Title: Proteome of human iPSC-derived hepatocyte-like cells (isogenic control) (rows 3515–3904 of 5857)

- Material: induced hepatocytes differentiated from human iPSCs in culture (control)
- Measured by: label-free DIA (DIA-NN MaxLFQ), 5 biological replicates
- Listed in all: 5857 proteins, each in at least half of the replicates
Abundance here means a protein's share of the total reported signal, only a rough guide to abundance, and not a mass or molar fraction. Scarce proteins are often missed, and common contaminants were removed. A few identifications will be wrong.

- Cyclin-dependent kinase 5 (CDK5): 30 ppm
- Protein kinase C alpha type (PRKCA): 30 ppm
- Ras-related protein Rap-2c (RAP2C): 30 ppm
- FAST kinase domain-containing protein 1, mitochondrial (FASTKD1): 30 ppm
- Type-1 angiotensin II receptor-associated protein (AGTRAP): 30 ppm
- Unconventional myosin-Id (MYO1D): 30 ppm
- Serine/threonine-protein kinase MRCK beta (CDC42BPB): 30 ppm
- Methylthioribulose-1-phosphate dehydratase (APIP): 30 ppm
- Centromere/kinetochore protein zw10 homolog (ZW10): 30 ppm
- HLA class I histocompatibility antigen, B alpha chain (HLA-B): 30 ppm
- MAP7 domain-containing protein 1 (MAP7D1): 30 ppm
- Tumor-associated calcium signal transducer 2 (TACSTD2): 30 ppm
- Adapter molecule crk (CRK): 30 ppm
- Peptide deformylase, mitochondrial (PDF): 30 ppm
- E3 ubiquitin-protein ligase RBX1 (RBX1): 30 ppm
- RING finger protein unkempt homolog (UNK): 30 ppm, detected in 4 of 5
- Exosome complex component CSL4 (EXOSC1): 30 ppm
- SR-related and CTD-associated factor 8 (SCAF8): 30 ppm
- Trafficking protein particle complex subunit 8 (TRAPPC8): 30 ppm
- Torsin-1B (TOR1B): 30 ppm
- Telomere-associated protein RIF1 (RIF1): 30 ppm
- Zinc finger C3HC-type protein 1 (ZC3HC1): 30 ppm
- Arginase-2, mitochondrial (ARG2): 30 ppm
- Serine protease inhibitor Kazal-type 1 (SPINK1): 30 ppm
- Ras-related protein Rab-3B (RAB3B): 30 ppm
- Rab-like protein 6 (RABL6): 30 ppm
- Atypical kinase COQ8B, mitochondrial (COQ8B): 30 ppm
- Inositol hexakisphosphate and diphosphoinositol-pentakisphosphate kinase 2 (PPIP5K2): 29 ppm
- BUD13 homolog (BUD13): 29 ppm, detected in 4 of 5
- Splicing regulator ARVCF (ARVCF): 29 ppm
- Major vault protein (MVP): 29 ppm
- Coiled-coil domain-containing protein 137 (CCDC137): 29 ppm
- Ceramide transfer protein (CERT1): 29 ppm
- ATP-binding cassette sub-family F member 2 (ABCF2): 29 ppm
- Elongator complex protein 1 (ELP1): 29 ppm
- Serine/threonine-protein kinase LMTK2 (LMTK2): 29 ppm
- Serine/threonine-protein kinase PRP4 homolog (PRP4K): 29 ppm
- General transcription factor 3C polypeptide 4 (GTF3C4): 29 ppm
- Sphingosine kinase 2 (SPHK2): 29 ppm
- Pleckstrin homology domain-containing family G member 3 (PLEKHG3): 29 ppm
- E3 ubiquitin-protein ligase RNF167 (RNF167): 29 ppm
- Rab11 family-interacting protein 4 (RAB11FIP4): 29 ppm
- Anamorsin (CIAPIN1): 29 ppm
- DnaJ homolog subfamily C member 2 (DNAJC2): 29 ppm
- Probable ATP-dependent RNA helicase DDX52 (DDX52): 29 ppm
- DCC-interacting protein 13-beta (APPL2): 29 ppm
- Histone deacetylase 7 (HDAC7): 29 ppm
- Sterol regulatory element-binding protein 2 (SREBF2): 29 ppm
- Ribonuclease P protein subunit p30 (RPP30): 29 ppm
- WASH complex subunit 2A (WASHC2A): 29 ppm
- Metalloendopeptidase OMA1, mitochondrial (OMA1): 29 ppm
- Lysine-specific demethylase 3B (KDM3B): 29 ppm
- Active breakpoint cluster region-related protein (ABR): 29 ppm
- Protein BUD31 homolog (BUD31): 29 ppm
- Exostosin-like 2 (EXTL2): 29 ppm
- Conserved oligomeric Golgi complex subunit 5 (COG5): 29 ppm
- Cyclin-T1 (CCNT1): 29 ppm
- Melanoma-associated antigen D1 (MAGED1): 29 ppm
- Spermatogenesis-associated protein 20 (SPATA20): 29 ppm
- Adenylosuccinate lyase (ADSL): 29 ppm
- Dimethyladenosine transferase 2, mitochondrial (TFB2M): 29 ppm
- Gamma-enolase (ENO2): 29 ppm
- Peptidyl-prolyl cis-trans isomerase FKBP5 (FKBP5): 29 ppm
- Pumilio homolog 3 (PUM3): 29 ppm
- Rab GTPase-binding effector protein 2 (RABEP2): 29 ppm
- SLAIN motif-containing protein 2 (SLAIN2): 29 ppm
- von Willebrand factor A domain-containing protein 5A (VWA5A): 29 ppm
- YTH domain-containing family protein 2 (YTHDF2): 29 ppm
- Anosmin-1 (ANOS1): 29 ppm
- NADH dehydrogenase [ubiquinone] 1 alpha subcomplex subunit 1 (NDUFA1): 29 ppm
- Endoplasmic reticulum-Golgi intermediate compartment protein 2 (ERGIC2): 29 ppm
- Replication factor C subunit 3 (RFC3): 29 ppm
- Serine/threonine-protein phosphatase 5 (PPP5C): 29 ppm
- Protein transport protein Sec24B (SEC24B): 29 ppm
- Protein deacetylase HDAC6 (HDAC6): 29 ppm
- Dedicator of cytokinesis protein 8 (DOCK8): 29 ppm
- Vacuolar protein sorting-associated protein 16 homolog (VPS16): 29 ppm
- WASH complex subunit 5 (WASHC5): 29 ppm
- NAD-dependent protein deacylase sirtuin-5, mitochondrial (SIRT5): 29 ppm
- Golgin subfamily A member 1 (GOLGA1): 29 ppm
- Tetratricopeptide repeat protein 17 (TTC17): 29 ppm
- Cytochrome b-c1 complex subunit 9 (UQCR10): 29 ppm, detected in 3 of 5
- Dedicator of cytokinesis protein 4 (DOCK4): 29 ppm
- GTPase Era, mitochondrial (ERAL1): 29 ppm
- Volume-regulated anion channel subunit LRRC8D (LRRC8D): 29 ppm
- Complex I assembly factor TIMMDC1, mitochondrial (TIMMDC1): 29 ppm
- Deoxyribonuclease TATDN1 (TATDN1): 29 ppm
- Bifunctional methylenetetrahydrofolate dehydrogenase/cyclohydrolase, mitochondrial (MTHFD2): 29 ppm
- Ankyrin repeat and LEM domain-containing protein 2 (ANKLE2): 29 ppm
- C1GALT1-specific chaperone 1 (C1GALT1C1): 29 ppm
- Tyrosine-protein kinase JAK1 (JAK1): 29 ppm
- Histone deacetylase 3 (HDAC3): 29 ppm
- Ubiquitin carboxyl-terminal hydrolase 25 (USP25): 29 ppm
- Partitioning defective 3 homolog (PARD3): 29 ppm
- Transmembrane protein 263 (TMEM263): 29 ppm
- SPRY domain-containing protein 4 (SPRYD4): 29 ppm
- Palmitoyltransferase ZDHHC17 (ZDHHC17): 28 ppm
- Nucleolar GTP-binding protein 2 (GNL2): 28 ppm
- Protein tyrosine phosphatase type IVA 1 (PTP4A1): 28 ppm
- Nuclear envelope pore membrane protein POM 121 (POM121): 28 ppm
- Kinesin-like protein KIF2A (KIF2A): 28 ppm
- Proline and serine-rich protein 2 (PROSER2): 28 ppm
- Uroporphyrinogen decarboxylase (UROD): 28 ppm
- Transcription initiation factor TFIID subunit 12 (TAF12): 28 ppm
- Mediator of RNA polymerase II transcription subunit 23 (MED23): 28 ppm
- RAB7A-interacting MON1-CCZ1 complex subunit 1 (RIMOC1): 28 ppm
- Transmembrane and coiled-coil domains protein 1 (TMCC1): 28 ppm
- IgG receptor FcRn large subunit p51 (FCGRT): 28 ppm
- Dihydroorotate dehydrogenase (quinone), mitochondrial (DHODH): 28 ppm
- SURP and G-patch domain-containing protein 2 (SUGP2): 28 ppm
- Vesicle transport protein USE1 (USE1): 28 ppm
- Interleukin-13 receptor subunit alpha-1 (IL13RA1): 28 ppm
- Tax1-binding protein 1 (TAX1BP1): 28 ppm, detected in 4 of 5
- BRCA2 and CDKN1A-interacting protein (BCCIP): 28 ppm
- Glutamine amidotransferase-like class 1 domain-containing protein 1 (GATD1): 28 ppm
- Cullin-4B (CUL4B): 28 ppm
- Monocarboxylate transporter 8 (SLC16A2): 28 ppm
- Prolyl endopeptidase (PREP): 28 ppm
- Phospholipid-transporting ATPase IG (ATP11C): 28 ppm
- Endoribonuclease Dicer (DICER1): 28 ppm
- Cancer-related nucleoside-triphosphatase (NTPCR): 28 ppm
- Zinc finger CCHC domain-containing protein 3 (ZCCHC3): 28 ppm
- Integrator complex subunit 14 (INTS14): 28 ppm
- Inositol hexakisphosphate kinase 1 (IP6K1): 28 ppm
- Centrosomal protein of 170 kDa protein B (CEP170B): 28 ppm
- Constitutive coactivator of PPAR-gamma-like protein 1 (FAM120A): 28 ppm
- Pentatricopeptide repeat-containing protein 1, mitochondrial (PTCD1): 28 ppm
- mRNA cap guanine-N(7) methyltransferase (RNMT): 28 ppm
- Transcriptional activator protein Pur-alpha (PURA): 28 ppm
- Coiled-coil and C2 domain-containing protein 1A (CC2D1A): 28 ppm
- Oxysterol-binding protein-related protein 10 (OSBPL10): 28 ppm
- E3 ubiquitin-protein ligase TRIM56 (TRIM56): 28 ppm
- Nucleolus and neural progenitor protein (NEPRO): 28 ppm
- Intestinal-type alkaline phosphatase (ALPI): 28 ppm
- ATP-dependent DNA/RNA helicase DHX36 (DHX36): 28 ppm
- Short coiled-coil protein (SCOC): 28 ppm
- Receptor-type tyrosine-protein phosphatase eta (PTPRJ): 28 ppm
- Leucine-rich repeat-containing protein 41 (LRRC41): 28 ppm
- Alpha/beta hydrolase domain-containing protein 17B (ABHD17B): 28 ppm
- Protein Njmu-R1 (C17orf75): 28 ppm
- Armadillo repeat-containing protein 10 (ARMC10): 28 ppm
- Synaptophysin-like protein 1 (SYPL1): 28 ppm
- Small EDRK-rich factor 2 (SERF2): 28 ppm
- Mediator of RNA polymerase II transcription subunit 15 (MED15): 28 ppm
- Tumor necrosis factor receptor superfamily member 10C (TNFRSF10C): 28 ppm
- Ankycorbin (RAI14): 28 ppm
- Syntaxin-binding protein 1 (STXBP1): 28 ppm
- General transcription factor IIE subunit 1 (GTF2E1): 28 ppm
- Ran-binding protein 9 (RANBP9): 28 ppm
- Pre-mRNA-splicing factor SYF1 (XAB2): 28 ppm
- Exosome complex component RRP4 (EXOSC2): 28 ppm
- L-aminoadipate-semialdehyde dehydrogenase-phosphopantetheinyl transferase (AASDHPPT): 28 ppm
- Glutamate carboxypeptidase 2 (FOLH1): 28 ppm
- Protein adenylyltransferase SelO, mitochondrial (SELENOO): 28 ppm
- Left-right determination factor 1 (LEFTY1): 28 ppm
- RNA polymerase II subunit A C-terminal domain phosphatase (CTDP1): 27 ppm
- Histone-lysine N-methyltransferase 2D (KMT2D): 27 ppm
- STE20-related kinase adapter protein beta (STRADB): 27 ppm
- Phosphorylase b kinase regulatory subunit alpha, liver isoform (PHKA2): 27 ppm
- Protein JTB (JTB): 27 ppm
- Kinesin-like protein KIF1A (KIF1A): 27 ppm
- Tsukushi (TSKU): 27 ppm
- Nesprin-1 (SYNE1): 27 ppm
- Mitochondrial ribosome-associated GTPase 1 (MTG1): 27 ppm, detected in 4 of 5
- RNA guanine-N7 methyltransferase activating subunit (RAMAC): 27 ppm, detected in 4 of 5
- Delta-aminolevulinic acid dehydratase (ALAD): 27 ppm
- Iron-sulfur cluster assembly 2 homolog, mitochondrial (ISCA2): 27 ppm
- Serine/threonine-protein kinase 3 (STK3): 27 ppm
- Death-associated protein kinase 1 (DAPK1): 27 ppm
- Nucleolar MIF4G domain-containing protein 1 (NOM1): 27 ppm
- Exosome complex component RRP46 (EXOSC5): 27 ppm
- Glycogen synthase kinase-3 beta (GSK3B): 27 ppm
- TP53-binding protein 1 (TP53BP1): 27 ppm
- Fatty acid desaturase 6 (FADS6): 27 ppm, detected in 4 of 5
- B-cell receptor-associated protein 29 (BCAP29): 27 ppm
- Lysine-specific demethylase 4B (KDM4B): 27 ppm
- TBC1 domain family member 22A (TBC1D22A): 27 ppm
- MICAL-like protein 1 (MICALL1): 27 ppm
- G-patch domain and KOW motifs-containing protein (GPKOW): 27 ppm
- Ribosome quality control complex subunit NEMF (NEMF): 27 ppm
- Phosphatase and actin regulator 4 (PHACTR4): 27 ppm
- Cytochrome c oxidase subunit 7C, mitochondrial (COX7C): 27 ppm
- Disabled homolog 2 (DAB2): 27 ppm
- Arylsulfatase K (ARSK): 27 ppm
- Cap-specific mRNA (nucleoside-2'-O-)-methyltransferase 1 (CMTR1): 27 ppm
- Cytochrome c oxidase assembly factor 1 homolog (COA1): 27 ppm
- Cytochrome P450 2S1 (CYP2S1): 27 ppm
- SWI/SNF-related matrix-associated actin-dependent regulator of chromatin subfamily A member 5 (SMARCA5): 27 ppm
- Phosphatase and actin regulator 2 (PHACTR2): 27 ppm, detected in 3 of 5
- Echinoderm microtubule-associated protein-like 2 (EML2): 27 ppm
- Sepiapterin reductase (SPR): 27 ppm
- Retinoic acid receptor RXR-alpha (RXRA): 27 ppm
- Trafficking protein particle complex subunit 11 (TRAPPC11): 27 ppm
- Fatty acyl-CoA reductase 1 (FAR1): 27 ppm, detected in 4 of 5
- Grancalcin (GCA): 27 ppm
- Oxidoreductase NAD-binding domain-containing protein 1 (OXNAD1): 27 ppm, detected in 4 of 5
- Ankyrin repeat and SAM domain-containing protein 1A (ANKS1A): 27 ppm
- Abl interactor 2 (ABI2): 27 ppm
- Receptor-type tyrosine-protein phosphatase alpha (PTPRA): 27 ppm
- Mesoderm-specific transcript homolog protein (MEST): 27 ppm
- Membrane-associated guanylate kinase, WW and PDZ domain-containing protein 1 (MAGI1): 27 ppm
- TP53-regulated inhibitor of apoptosis 1 (TRIAP1): 27 ppm
- Glutamyl-tRNA(Gln) amidotransferase subunit C, mitochondrial (GATC): 27 ppm, detected in 4 of 5
- Ephrin type-B receptor 3 (EPHB3): 27 ppm
- Endothelial protein C receptor (PROCR): 27 ppm
- Protein O-glucosyltransferase 1 (POGLUT1): 27 ppm
- Integrator complex subunit 5 (INTS5): 27 ppm
- Ubiquitin carboxyl-terminal hydrolase 28 (USP28): 27 ppm
- Carboxypeptidase M (CPM): 27 ppm
- Myotubularin (MTM1): 27 ppm
- Roundabout homolog 2 (ROBO2): 27 ppm
- Biogenesis of lysosome-related organelles complex 1 subunit 5 (BLOC1S5): 27 ppm
- Synaptogyrin-2 (SYNGR2): 27 ppm
- Translation machinery-associated protein 7 (TMA7): 27 ppm
- Nocturnin (NOCT): 27 ppm
- Nuclear receptor corepressor 1 (NCOR1): 27 ppm
- RNA 3'-terminal phosphate cyclase (RTCA): 26 ppm
- Monocarboxylate transporter 2 (SLC16A7): 26 ppm
- Excitatory amino acid transporter 3 (SLC1A1): 26 ppm
- UDP-N-acetylglucosamine--peptide N-acetylglucosaminyltransferase 110 kDa subunit (OGT): 26 ppm
- Zinc finger MYM-type protein 2 (ZMYM2): 26 ppm
- Charged multivesicular body protein 5 (CHMP5): 26 ppm
- Ubiquinone biosynthesis O-methyltransferase, mitochondrial (COQ3): 26 ppm
- Protein ENL (MLLT1): 26 ppm
- Syntaxin-6 (STX6): 26 ppm
- Ribosomal protein S6 kinase beta-1 (RPS6KB1): 26 ppm
- mRNA-decapping enzyme 1B (DCP1B): 26 ppm
- Something about silencing protein 10 (UTP3): 26 ppm
- Vesicle-associated membrane protein 2 (VAMP2): 26 ppm
- ARF GTPase-activating protein GIT2 (GIT2): 26 ppm
- Tumor protein p63-regulated gene 1-like protein (TPRG1L): 26 ppm
- NF-kappa-B-repressing factor (NKRF): 26 ppm
- Protein NDRG2 (NDRG2): 26 ppm
- Extracellular matrix organizing protein FRAS1 (FRAS1): 26 ppm
- Casein kinase I isoform delta (CSNK1D): 26 ppm
- Ubiquitin carboxyl-terminal hydrolase isozyme L3 (UCHL3): 26 ppm
- Exosome complex component RRP40 (EXOSC3): 26 ppm
- Rho-associated protein kinase 2 (ROCK2): 26 ppm
- GTP-binding protein 10 (GTPBP10): 26 ppm
- Ras-related protein Rab-2B (RAB2B): 26 ppm
- Pleiotropic regulator 1 (PLRG1): 26 ppm
- DDB1- and CUL4-associated factor 7 (DCAF7): 26 ppm
- Adenosine 5'-monophosphoramidase HINT3 (HINT3): 26 ppm
- Engulfment and cell motility protein 2 (ELMO2): 26 ppm
- Malonyl-CoA-acyl carrier protein transacylase, mitochondrial (MCAT): 26 ppm
- Dual specificity mitogen-activated protein kinase kinase 4 (MAP2K4): 26 ppm
- Coiled-coil-helix-coiled-coil-helix domain-containing protein 7 (CHCHD7): 26 ppm
- Sulfhydryl oxidase 2 (QSOX2): 26 ppm
- SWI/SNF-related matrix-associated actin-dependent regulator of chromatin subfamily B member 1 (SMARCB1): 26 ppm
- Kelch-like protein 7 (KLHL7): 26 ppm
- Thimet oligopeptidase (THOP1): 26 ppm
- Protein phosphatase 1 regulatory subunit 7 (PPP1R7): 26 ppm
- Oxysterol-binding protein-related protein 2 (OSBPL2): 26 ppm
- Pre-mRNA-splicing factor 38B (PRPF38B): 26 ppm
- Ubiquitin thioesterase otulin (OTULIN): 26 ppm
- Regulator of nonsense transcripts 2 (UPF2): 26 ppm
- Dehydrogenase/reductase SDR family member 6 (BDH2): 26 ppm
- Ubiquitin-like protein 5 (UBL5): 26 ppm, detected in 4 of 5
- Neuroligin-4, X-linked (NLGN4X): 26 ppm
- Ribosomal protein uL30-like (RPL7L1): 26 ppm
- Stearoyl-CoA desaturase (SCD): 26 ppm
- (3R)-3-hydroxyacyl-CoA dehydrogenase (HSD17B8): 26 ppm
- Protein MAK16 homolog (MAK16): 26 ppm
- Vacuolar protein-sorting-associated protein 25 (VPS25): 26 ppm
- ADP-ribosylation factor-like protein 3 (ARL3): 26 ppm
- DnaJ homolog subfamily B member 12 (DNAJB12): 26 ppm
- Tax1-binding protein 3 (TAX1BP3): 26 ppm
- Elongator complex protein 3 (ELP3): 26 ppm
- Beta-klotho (KLB): 26 ppm
- Annexin A9 (ANXA9): 26 ppm
- V-type proton ATPase 116 kDa subunit a 2 (ATP6V0A2): 26 ppm
- Peroxisomal carnitine O-octanoyltransferase (CROT): 26 ppm
- pre-rRNA 2'-O-ribose RNA methyltransferase FTSJ3 (FTSJ3): 26 ppm
- Mitochondrial tRNA methylthiotransferase CDK5RAP1 (CDK5RAP1): 26 ppm
- Solute carrier family 12 member 9 (SLC12A9): 26 ppm
- Nipped-B-like protein (NIPBL): 26 ppm
- Hsp70-binding protein 1 (HSPBP1): 26 ppm
- GRIP and coiled-coil domain-containing protein 1 (GCC1): 26 ppm
- rRNA N(6)-adenosine-methyltransferase METTL5 (METTL5): 26 ppm, detected in 3 of 5
- Mitotic checkpoint serine/threonine-protein kinase BUB1 beta (BUB1B): 26 ppm, detected in 4 of 5
- CLIP-associating protein 1 (CLASP1): 26 ppm
- Activating signal cointegrator 1 complex subunit 2 (ASCC2): 26 ppm
- DnaJ homolog subfamily C member 16 (DNAJC16): 25 ppm
- Serine/threonine-protein kinase Nek9 (NEK9): 25 ppm
- LINE-1 retrotransposable element ORF1 protein (L1RE1): 25 ppm
- GTP-binding protein 1 (GTPBP1): 25 ppm
- Protein SPT2 homolog (SPTY2D1): 25 ppm, detected in 4 of 5
- Arf-GAP with SH3 domain, ANK repeat and PH domain-containing protein 2 (ASAP2): 25 ppm
- SHC-transforming protein 1 (SHC1): 25 ppm
- Phospholipid-transporting ATPase ABCA7 (ABCA7): 25 ppm
- Probable ATP-dependent RNA helicase DDX41 (DDX41): 25 ppm
- RNA-binding protein 34 (RBM34): 25 ppm
- WD repeat-containing protein 13 (WDR13): 25 ppm
- Lipid scramblase CLPTM1L (CLPTM1L): 25 ppm
- RNA-binding protein 33 (RBM33): 25 ppm
- Angiotensin-converting enzyme 2 (ACE2): 25 ppm
- Survival of motor neuron-related-splicing factor 30 (SMNDC1): 25 ppm, detected in 3 of 5
- Golgi pH regulator A (GPR89A/GPR89B): 25 ppm
- Cytosolic 5'-nucleotidase 3A (NT5C3A): 25 ppm, detected in 4 of 5
- Importin subunit alpha-5 (KPNA1): 25 ppm
- Probable ATP-dependent RNA helicase DDX56 (DDX56): 25 ppm
- Mechanosensitive cation channel TMEM63A (TMEM63A): 25 ppm
- Protein kinase C delta type (PRKCD): 25 ppm
- Microtubule-associated protein RP/EB family member 2 (MAPRE2): 25 ppm
- Protein lin-28 homolog B (LIN28B): 25 ppm
- Lysine-rich nucleolar protein 1 (KNOP1): 25 ppm
- WD repeat-containing protein 11 (WDR11): 25 ppm
- Vacuolar fusion protein MON1 homolog B (MON1B): 25 ppm, detected in 4 of 5
- DNA-directed RNA polymerase III subunit RPC1 (POLR3A): 25 ppm
- Translocation protein SEC62 (SEC62): 25 ppm
- Large neutral amino acids transporter small subunit 3 (SLC43A1): 25 ppm, detected in 4 of 5
- Elongin-A (ELOA): 25 ppm
- Mediator of RNA polymerase II transcription subunit 20 (MED20): 25 ppm
- Microfibrillar-associated protein 1 (MFAP1): 25 ppm
- Motile sperm domain-containing protein 2 (MOSPD2): 25 ppm
- Glutamyl-tRNA(Gln) amidotransferase subunit A, mitochondrial (QRSL1): 25 ppm
- RNA polymerase II subunit A C-terminal domain phosphatase SSU72 (SSU72): 25 ppm
- 3-oxoacyl-[acyl-carrier-protein] synthase, mitochondrial (OXSM): 25 ppm
- Serine protease 23 (PRSS23): 25 ppm
- Bridge-like lipid transfer protein family member 3A (BLTP3A): 25 ppm
- 2-oxoglutarate and iron-dependent oxygenase domain-containing protein 3 (OGFOD3): 25 ppm, detected in 4 of 5
- Disks large-associated protein 4 (DLGAP4): 25 ppm
- Protein phosphatase 1 regulatory subunit 12C (PPP1R12C): 25 ppm
- Arf-GAP with coiled-coil, ANK repeat and PH domain-containing protein 2 (ACAP2): 25 ppm, detected in 4 of 5
- Kinesin-like protein KIF16B (KIF16B): 25 ppm
- Muscleblind-like protein 2 (MBNL2/MBNL1): 25 ppm
- LIM domain only protein 7 (LMO7): 25 ppm
- WD repeat-containing protein 48 (WDR48): 25 ppm
- Protein O-glucosyltransferase 3 (POGLUT3): 25 ppm
- Large ribosomal subunit protein mL42 (MRPL42): 25 ppm
- Haloacid dehalogenase-like hydrolase domain-containing protein 2 (HDHD2): 25 ppm
- Tubulin-specific chaperone E (TBCE): 25 ppm
- Sorting nexin-30 (SNX30): 25 ppm
- Protein LLP homolog (LLPH): 25 ppm, detected in 3 of 5
- Transducin-like enhancer protein 3 (TLE3): 25 ppm
- Mitogen-activated protein kinase 7 (MAPK7): 25 ppm
- Nardilysin (NRDC): 25 ppm
- GRAM domain-containing protein 4 (GRAMD4): 25 ppm
- Protein NipSnap homolog 3A (NIPSNAP3A): 25 ppm
- Tetratricopeptide repeat protein 7A (TTC7A): 25 ppm
- mRNA export factor GLE1 (GLE1): 25 ppm
- Formylglycine-generating enzyme (SUMF1): 25 ppm
- GDP-mannose 4,6 dehydratase (GMDS): 25 ppm
- AarF domain-containing protein kinase 1 (ADCK1): 25 ppm
- Peroxisomal biogenesis factor 19 (PEX19): 25 ppm
- 4'-phosphopantetheine phosphatase (PANK4): 25 ppm
- Integrator complex subunit 3 (INTS3): 25 ppm
- Ras-responsive element-binding protein 1 (RREB1): 25 ppm
- Semaphorin-4B (SEMA4B): 25 ppm
- Cytochrome c oxidase assembly factor 4 homolog, mitochondrial (COA4): 25 ppm
- Cytochrome c oxidase assembly protein COX19 (COX19): 25 ppm
- Poly(A) RNA polymerase, mitochondrial (MTPAP): 25 ppm
- Ubiquitin-conjugating enzyme E2 variant 2 (UBE2V2): 24 ppm
- Cyclin-dependent kinase 6 (CDK6): 24 ppm
- Glycerol-3-phosphate dehydrogenase 1-like protein (GPD1L): 24 ppm
- Protein angel homolog 1 (ANGEL1): 24 ppm
- Calcium-binding protein 39 (CAB39): 24 ppm
- Contactin-associated protein 1 (CNTNAP1): 24 ppm
- RNA-binding protein 6 (RBM6): 24 ppm
- FHF complex subunit HOOK interacting protein 2A (FHIP2A): 24 ppm
- Protein Hook homolog 1 (HOOK1): 24 ppm
- SNARE-associated protein Snapin (SNAPIN): 24 ppm
- Eukaryotic translation initiation factor 1b (EIF1B): 24 ppm
- Transcriptional enhancer factor TEF-5 (TEAD3): 24 ppm
- Anaphase-promoting complex subunit 7 (ANAPC7): 24 ppm
- Coiled-coil domain-containing protein 127 (CCDC127): 24 ppm
- CWF19-like protein 1 (CWF19L1): 24 ppm
- Transducin-like enhancer protein 1 (TLE1): 24 ppm
- Double-stranded RNA-binding protein Staufen homolog 2 (STAU2): 24 ppm
- Gem-associated protein 5 (GEMIN5): 24 ppm
- Exosome complex component RRP45 (EXOSC9): 24 ppm
- Plexin-D1 (PLXND1): 24 ppm
- Striatin-interacting protein 1 (STRIP1): 24 ppm
- Tubulin alpha-3C chain (TUBA3C/TUBA3D/TUBA3E): 24 ppm
- General transcription factor IIF subunit 2 (GTF2F2): 24 ppm
- RNA-binding protein 27 (RBM27): 24 ppm
- REST corepressor 1 (RCOR1): 24 ppm
- Tyrosine-protein kinase Lyn (LYN): 24 ppm
- Ribosomal RNA processing protein 1 homolog A (RRP1): 24 ppm
- Ribose-phosphate pyrophosphokinase 2 (PRPS2): 24 ppm, detected in 4 of 5
- NF-kappa-B-activating protein (NKAP): 24 ppm
- Sec1 family domain-containing protein 2 (SCFD2): 24 ppm
- COMM domain-containing protein 5 (COMMD5): 24 ppm, detected in 4 of 5
- Inositol-trisphosphate 3-kinase A (ITPKA): 24 ppm
- Syndecan-1 (SDC1): 24 ppm
- U8 snoRNA-decapping enzyme (NUDT16): 24 ppm
- Gamma-glutamylcyclotransferase (GGCT): 24 ppm
- Spartin (SPART): 24 ppm
- Atrial natriuretic peptide receptor 2 (NPR2): 24 ppm
- Tetratricopeptide repeat protein 19, mitochondrial (TTC19): 24 ppm